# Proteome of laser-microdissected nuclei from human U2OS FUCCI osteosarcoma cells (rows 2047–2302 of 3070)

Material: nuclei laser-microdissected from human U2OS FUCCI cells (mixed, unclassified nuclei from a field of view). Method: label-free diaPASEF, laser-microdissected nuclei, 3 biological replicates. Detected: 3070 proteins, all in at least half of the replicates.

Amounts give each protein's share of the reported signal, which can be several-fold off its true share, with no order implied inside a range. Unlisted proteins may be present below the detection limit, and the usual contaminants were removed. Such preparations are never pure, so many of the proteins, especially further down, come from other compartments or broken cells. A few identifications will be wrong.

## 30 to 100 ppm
gene	description	known location
ABHD10	Palmitoyl-protein thioesterase ABHD10, mitochondrial	mitochondrion
ACAD9	Complex I assembly factor ACAD9, mitochondrial	mitochondrion
ACD	Adrenocortical dysplasia protein homolog	nucleus and chromosome
ACOT9	Acyl-coenzyme A thioesterase 9, mitochondrial	mitochondrion
ACOX1	Peroxisomal acyl-coenzyme A oxidase 1	peroxisome
ACTR10	Actin-related protein 10	cytoplasm and cytoskeleton
ADRM1	Proteasomal ubiquitin receptor ADRM1	cytoplasm and nucleus
AGPS	Alkyldihydroxyacetonephosphate synthase, peroxisomal	peroxisome
AIFM1	Apoptosis-inducing factor 1, mitochondrial	mitochondrion and cytoplasm
AIFM2	Ferroptosis suppressor protein 1	lipid droplet and cell membrane
AP3S1	AP-3 complex subunit sigma-1	Golgi and cytoplasmic vesicle membrane
APOL2	Apolipoprotein L2	cytoplasm
APRT	Adenine phosphoribosyltransferase	cytoplasm
APTX	Aprataxin	nucleus and nucleoplasm
ARFGAP3	ADP-ribosylation factor GTPase-activating protein 3	cytoplasm and Golgi
ARL3	ADP-ribosylation factor-like protein 3	Golgi and cytoplasm
ATL2	Atlastin-2	endoplasmic reticulum
ATL3	Atlastin-3	endoplasmic reticulum
ATP6V0D1	V-type proton ATPase subunit d 1	membrane and lysosome
ATP6V1C1	V-type proton ATPase subunit C 1	cytoplasmic vesicle and secretory vesicle
ATR	Serine/threonine-protein kinase ATR	nucleus and chromosome
ATXN10	Ataxin-10	cytoplasm and perinuclear region
AUP1	Lipid droplet-regulating VLDL assembly factor AUP1	endoplasmic reticulum and lipid droplet
AURKB	Aurora kinase B	nucleus and chromosome
AXL	Tyrosine-protein kinase receptor UFO	cell membrane
BPNT1	3'(2'),5'-bisphosphate nucleotidase 1	
BRI3BP	BRI3-binding protein	mitochondrion
BRMS1	Breast cancer metastasis-suppressor 1	nucleus and cytoplasm
BUD13	BUD13 homolog	nucleus
BUD31	Protein BUD31 homolog	nucleus
CASP6	Caspase-6	cytoplasm and nucleus
CDC20	Cell division cycle protein 20 homolog	cytoplasm and cytoskeleton
CDC40	Pre-mRNA-processing factor 17	nucleus
CENPA	Histone H3-like centromeric protein A	nucleus and chromosome
CENPF	Centromere protein F	cytoplasm and perinuclear region
CEP170	Centrosomal protein of 170 kDa	cytoplasm and cytoskeleton
CHEK1	Serine/threonine-protein kinase Chk1	nucleus and chromosome
CLPX	ATP-dependent clpX-like chaperone, mitochondrial	mitochondrion
CNOT1	CCR4-NOT transcription complex subunit 1	cytoplasm and p-body
COG8	Conserved oligomeric Golgi complex subunit 8	Golgi
COMMD3	COMM domain-containing protein 3	cytoplasm and nucleus
COPS7A	COP9 signalosome complex subunit 7a	cytoplasm and nucleus
CPNE1	Copine-1	nucleus and cytoplasm
CPOX	Oxygen-dependent coproporphyrinogen-III oxidase, mitochondrial	mitochondrion
CSK	Tyrosine-protein kinase CSK	cytoplasm and cell membrane
CSNK1A1	Casein kinase I isoform alpha	cytoplasm and cytoskeleton
CTPS1	CTP synthase 1	cytoplasm and cytosol
CYB5R1	NADH-cytochrome b5 reductase 1	membrane
DCK	Deoxycytidine kinase	nucleus
DCXR	L-xylulose reductase	membrane
DENR	Density-regulated protein	cytoplasm
DHRS4	Dehydrogenase/reductase SDR family member 4	peroxisome and nucleus
DNAJA3	DnaJ homolog subfamily A member 3, mitochondrial	mitochondrion and cytoplasm
DNAJC17	DnaJ homolog subfamily C member 17	cytoplasm and nucleus
DNTTIP1	Deoxynucleotidyltransferase terminal-interacting protein 1	nucleus
DPH5	Diphthine methyl ester synthase	
DTL	Denticleless protein homolog	nucleus and cytoplasm
DYNC1I2	Cytoplasmic dynein 1 intermediate chain 2	cytoplasm and cytoskeleton
DYNLL1/DYNLL2	Dynein light chain 1, cytoplasmic	cytoplasm and cytoskeleton
EHD4	EH domain-containing protein 4	early endosome membrane and recycling endosome membrane
EIF2AK2	Interferon-induced, double-stranded RNA-activated protein kinase	cytoplasm and nucleus
EIF2B3	Translation initiation factor eIF2B subunit gamma	cytoplasm and cytosol
EIF4E	Eukaryotic translation initiation factor 4E	cytoplasm and p-body
EIF4G3	Eukaryotic translation initiation factor 4 gamma 3	
EIF5B	Eukaryotic translation initiation factor 5B	cytoplasm
ELOB	Elongin-B	nucleus
ELOC	Elongin-C	nucleus
EMC2	ER membrane protein complex subunit 2	endoplasmic reticulum
EMC3	ER membrane protein complex subunit 3	endoplasmic reticulum
ERAL1	GTPase Era, mitochondrial	mitochondrion
ERGIC2	Endoplasmic reticulum-Golgi intermediate compartment protein 2	endoplasmic reticulum and Golgi
ERGIC3	Endoplasmic reticulum-Golgi intermediate compartment protein 3	endoplasmic reticulum and Golgi
ETHE1	Persulfide dioxygenase ETHE1, mitochondrial	cytoplasm and nucleus
EXOC6B	Exocyst complex component 6B	
FAM120A	Constitutive coactivator of PPAR-gamma-like protein 1	cytoplasm and cell membrane
FKBP10	Peptidyl-prolyl cis-trans isomerase FKBP10	endoplasmic reticulum
GABPA	GA-binding protein alpha chain	nucleus
GEMIN5	Gem-associated protein 5	nucleus and nucleoplasm
GFM1	Elongation factor G, mitochondrial	mitochondrion
GIGYF2	GRB10-interacting GYF protein 2	
GLUD1	Glutamate dehydrogenase 1, mitochondrial	mitochondrion and endoplasmic reticulum
GNAI3	Guanine nucleotide-binding protein G(i) subunit alpha-3	cytoplasm and cell membrane
GNL1	Guanine nucleotide-binding protein-like 1	
GPALPP1	GPALPP motifs-containing protein 1	
GPATCH11	G patch domain-containing protein 11	chromosome and centromere
GPC1	Glypican-1	cell membrane and endosome
GSK3B	Glycogen synthase kinase-3 beta	cytoplasm and nucleus
GSR	Glutathione reductase, mitochondrial	mitochondrion and cytoplasm
GTF2E1	General transcription factor IIE subunit 1	nucleus
HDAC3	Histone deacetylase 3	nucleus and chromosome
HEATR3	HEAT repeat-containing protein 3	
HIBCH	3-hydroxyisobutyryl-CoA hydrolase, mitochondrial	mitochondrion
HMGN3	High mobility group nucleosome-binding domain-containing protein 3	nucleus
HSD17B12	Very-long-chain 3-oxoacyl-CoA reductase	endoplasmic reticulum
ING5	Inhibitor of growth protein 5	nucleus and chromosome
INTS14	Integrator complex subunit 14	nucleus
INTS2	Integrator complex subunit 2	nucleus and cytoplasm
INTS4	Integrator complex subunit 4	nucleus and cytoplasm
IPO8	Importin-8	cytoplasm and nucleus
JUN	Transcription factor Jun	nucleus
KANSL3	KAT8 regulatory NSL complex subunit 3	nucleus and mitochondrion
KCTD15	BTB/POZ domain-containing protein KCTD15	nucleus
KMT2A	Histone-lysine N-methyltransferase 2A	nucleus
KPNA4	Importin subunit alpha-3	cytoplasm and nucleus
L1CAM	Neural cell adhesion molecule L1	cell membrane and cell projection
LAMP1	Lysosome-associated membrane glycoprotein 1	lysosome and endosome membrane
LAMTOR1	Ragulator complex protein LAMTOR1	lysosome and late endosome membrane
LANCL2	LanC-like protein 2	nucleus and cytoplasm
LAP3	Cytosol aminopeptidase	cytoplasm
LMCD1	LIM and cysteine-rich domains protein 1	cytoplasm and nucleus
LONP1	Lon protease homolog, mitochondrial	mitochondrion
LPCAT1	Lysophosphatidylcholine acyltransferase 1	endoplasmic reticulum and Golgi
LSG1	Large subunit GTPase 1 homolog	cytoplasm and endoplasmic reticulum
LTA4H	Leukotriene A-4 hydrolase	cytoplasm
LTN1	E3 ubiquitin-protein ligase listerin	cytoplasm and cytosol
MACF1	Microtubule-actin cross-linking factor 1, isoforms 1/2/3/4/5	cytoplasm and cytoskeleton
MAGEA1	Melanoma-associated antigen 1	cytoplasm and nucleus
MARCKSL1	MARCKS-related protein	cytoplasm and cytoskeleton
ME2	NAD-dependent malic enzyme, mitochondrial	mitochondrion
MECP2	Methyl-CpG-binding protein 2	nucleus
MED13	Mediator of RNA polymerase II transcription subunit 13	nucleus
MEF2D	Myocyte-specific enhancer factor 2D	nucleus
MLF2	Myeloid leukemia factor 2	cytoplasm and nucleus
MOV10	Helicase MOV-10	cytoplasm and p-body
MRPL38	Large ribosomal subunit protein mL38	mitochondrion
MRPL58	Large ribosomal subunit protein mL62	mitochondrion
MRPS22	Small ribosomal subunit protein mS22	mitochondrion
MRPS7	Small ribosomal subunit protein uS7m	mitochondrion
MYCBP	c-Myc-binding protein	cytoplasm and nucleus
MYG1	MYG1 exonuclease	nucleus and nucleoplasm
NAA15	N-alpha-acetyltransferase 15, NatA auxiliary subunit	cytoplasm and nucleus
NCAPH2	Condensin-2 complex subunit H2	nucleus and chromosome
NDRG3	Protein NDRG3	
NDUFS2	NADH dehydrogenase [ubiquinone] iron-sulfur protein 2, mitochondrial	mitochondrion
NECTIN2	Nectin-2	cell membrane
NFYC	Nuclear transcription factor Y subunit gamma	nucleus
NHERF1	Na(+)/H(+) exchange regulatory cofactor NHE-RF1	cytoplasm and apical cell membrane
NIT2	Omega-amidase NIT2	cytoplasm
NOL12	Nucleolar protein 12	nucleus and nucleolus
NOM1	Nucleolar MIF4G domain-containing protein 1	nucleus and nucleolus
NQO1	NAD(P)H dehydrogenase [quinone] 1	cytoplasm and cytosol
NRF1	Nuclear respiratory factor 1	nucleus
NSMCE3	Non-structural maintenance of chromosomes element 3 homolog	cytoplasm and nucleus
NUP58	Nucleoporin p58/p45	nucleus and nuclear pore complex
NVL	Nuclear valosin-containing protein-like	nucleus and nucleoplasm
OCIAD1	OCIA domain-containing protein 1	endosome
ORC3	Origin recognition complex subunit 3	nucleus and chromosome
ORC5	Origin recognition complex subunit 5	nucleus and chromosome
OSGEP	tRNA N6-adenosine threonylcarbamoyltransferase	cytoplasm and nucleus
P3H1	Prolyl 3-hydroxylase 1	endoplasmic reticulum and secreted
PCBD1	Pterin-4-alpha-carbinolamine dehydratase	cytoplasm and nucleus
PDCD4	Programmed cell death protein 4	nucleus and cytoplasm
PDCD5	Programmed cell death protein 5	
PDE12	2',5'-phosphodiesterase 12	mitochondrion
PDHB	Pyruvate dehydrogenase E1 component subunit beta, mitochondrial	mitochondrion
PELO	Protein pelota homolog	cytoplasm
PFDN4	Prefoldin subunit 4	nucleus and cytoplasm
PGP	Glycerol-3-phosphate phosphatase	
PHC2	Polyhomeotic-like protein 2	nucleus
PHC3	Polyhomeotic-like protein 3	nucleus
PHF20L1	PHD finger protein 20-like protein 1	nucleus
PLXNB2	Plexin-B2	cell membrane
PMPCB	Mitochondrial-processing peptidase subunit beta	mitochondrion
POLR1F	DNA-directed RNA polymerase I subunit RPA43	nucleus and nucleolus
POLR2G	DNA-directed RNA polymerase II subunit RPB7	nucleus
POLR3C	DNA-directed RNA polymerase III subunit RPC3	nucleus
POM121C/POM121	Nuclear envelope pore membrane protein POM 121C	nucleus and nuclear pore complex
PPAN	Suppressor of SWI4 1 homolog	nucleus and nucleolus
PPIF	Peptidyl-prolyl cis-trans isomerase F, mitochondrial	mitochondrion
PPM1D	Protein phosphatase 1D	nucleus and cytoplasm
PRKAA1	5'-AMP-activated protein kinase catalytic subunit alpha-1	cytoplasm and nucleus
PSMD9	26S proteasome non-ATPase regulatory subunit 9	
PSME2	Proteasome activator complex subunit 2	
PSME4	Proteasome activator complex subunit 4	cytoplasm and cytosol
PTK7	Inactive tyrosine-protein kinase 7	membrane and cell junction
PTPN23	Tyrosine-protein phosphatase non-receptor type 23	nucleus and cytoplasm
PTRH2	Peptidyl-tRNA hydrolase 2, mitochondrial	mitochondrion
PURA	Transcriptional activator protein Pur-alpha	nucleus
QPCTL	Glutaminyl-peptide cyclotransferase-like protein	Golgi
QSER1	Glutamine and serine-rich protein 1	chromosome
RAB8A	Ras-related protein Rab-8A	cell membrane and Golgi
RAB8B	Ras-related protein Rab-8B	cell membrane and cytoplasmic vesicle
RABIF	Guanine nucleotide exchange factor MSS4	
RAP2C	Ras-related protein Rap-2c	cytoplasm and recycling endosome membrane
RBM4	RNA-binding protein 4	nucleus and nucleolus
RBM45	RNA-binding protein 45	cytoplasm and nucleus
RBM5	RNA-binding protein 5	nucleus
RECQL4	ATP-dependent DNA helicase Q4	cytoplasm and nucleus
REXO4	RNA exonuclease 4	nucleus and nucleolus
RGPD3/RGPD4	RanBP2-like and GRIP domain-containing protein 3	
RING1	E3 ubiquitin-protein ligase RING1	nucleus
RMDN3	Regulator of microtubule dynamics protein 3	mitochondrion and cytoplasm
RNASEH2A	Ribonuclease H2 subunit A	nucleus
RPL37A	Large ribosomal subunit protein eL43	cytoplasm
RPP38	Ribonuclease P protein subunit p38	nucleus and nucleolus
RPRD2	Regulation of nuclear pre-mRNA domain-containing protein 2	
RPUSD2	Pseudouridylate synthase RPUSD2	
RRM2	Ribonucleoside-diphosphate reductase subunit M2	cytoplasm and nucleus
RRP7A	Ribosomal RNA-processing protein 7 homolog A	nucleus and nucleolus
RTN4	Reticulon-4	endoplasmic reticulum and cell membrane
RXRA/RXRB	Retinoic acid receptor RXR-alpha	nucleus and cytoplasm
S100A2	Protein S100-A2	
SAMHD1	Deoxynucleoside triphosphate triphosphohydrolase SAMHD1	nucleus and chromosome
SAP30	Histone deacetylase complex subunit SAP30	nucleus
SCYL1	N-terminal kinase-like protein	cytoplasm and cytoskeleton
SDHB	Succinate dehydrogenase [ubiquinone] iron-sulfur subunit, mitochondrial	mitochondrion
SEC63	Translocation protein SEC63 homolog	endoplasmic reticulum
SENP3	Sentrin-specific protease 3	nucleus and nucleolus
SH3GL1	Endophilin-A2	cytoplasm and early endosome membrane
SMC1B	Structural maintenance of chromosomes protein 1B	nucleus and chromosome
SNX8	Sorting nexin-8	early endosome membrane
SOAT1	Sterol O-acyltransferase 1	endoplasmic reticulum
SPC24	Kinetochore protein Spc24	nucleus and chromosome
SPDL1	Protein Spindly	cytoplasm and cytoskeleton
SRCAP	Helicase SRCAP	nucleus
SRP54	Signal recognition particle subunit SRP54	nucleus and cytoplasm
SRP72	Signal recognition particle subunit SRP72	cytoplasm and endoplasmic reticulum
STX7	Syntaxin-7	early endosome membrane
SWAP70	Switch-associated protein 70	cytoplasm and cell membrane
SYNJ2BP	Synaptojanin-2-binding protein	mitochondrion
TAF5	Transcription initiation factor TFIID subunit 5	nucleus
TBCA	Tubulin-specific chaperone A	cytoplasm and cytoskeleton
TCEAL4	Transcription elongation factor A protein-like 4	nucleus
TGS1	Trimethylguanosine synthase	cytoplasm and nucleus
TIMELESS	Protein timeless homolog	nucleus and chromosome
TM9SF2	Transmembrane 9 superfamily member 2	endosome membrane and Golgi
TM9SF4	Transmembrane 9 superfamily member 4	membrane and Golgi
TMEM65	Transmembrane protein 65	cell membrane and mitochondrion
TNKS1BP1	182 kDa tankyrase-1-binding protein	nucleus and cytoplasm
TNPO3	Transportin-3	nucleus and cytoplasm
TOMM34	Mitochondrial import receptor subunit TOM34	cytoplasm and mitochondrion
TP53RK	EKC/KEOPS complex subunit TP53RK	cytoplasm and nucleus
TRIM24	Transcription intermediary factor 1-alpha	nucleus and cytoplasm
TRIM27	Zinc finger protein RFP	nucleus and cytoplasm
TRMT61A	tRNA (adenine(58)-N(1))-methyltransferase catalytic subunit TRMT61A	nucleus
UBAP2L	Ubiquitin-associated protein 2-like	nucleus and chromosome
UBE2D3	Ubiquitin-conjugating enzyme E2 D3	cell membrane and endosome membrane
UBE2K	Ubiquitin-conjugating enzyme E2 K	cytoplasm
UBL4A	Ubiquitin-like protein 4A	cytoplasm and cytosol
UBQLN4	Ubiquilin-4	nucleus and cytoplasm
UNC13D	Protein unc-13 homolog D	cytoplasm and membrane
UNC45A	Protein unc-45 homolog A	cytoplasm and perinuclear region
USP3	Ubiquitin carboxyl-terminal hydrolase 3	nucleus and cytoplasm
USP42	Ubiquitin carboxyl-terminal hydrolase 42	
VASP	Vasodilator-stimulated phosphoprotein	cytoplasm and cytoskeleton
VTI1B	Vesicle transport through interaction with t-SNAREs homolog 1B	early endosome membrane and late endosome membrane
WBP2	WW domain-binding protein 2	cytoplasm and nucleus
XRCC3	DNA repair protein XRCC3	nucleus and cytoplasm
YEATS4	YEATS domain-containing protein 4	nucleus
ZC3H13	Zinc finger CCCH domain-containing protein 13	nucleus and nucleoplasm
ZMAT2	Zinc finger matrin-type protein 2	nucleus
ZMYM4	Zinc finger MYM-type protein 4	
ZNF148	Zinc finger protein 148	nucleus
ZNF281	Zinc finger protein 281	nucleus
ZNF316	Zinc finger protein 316	nucleus
ZNF592	Zinc finger protein 592	nucleus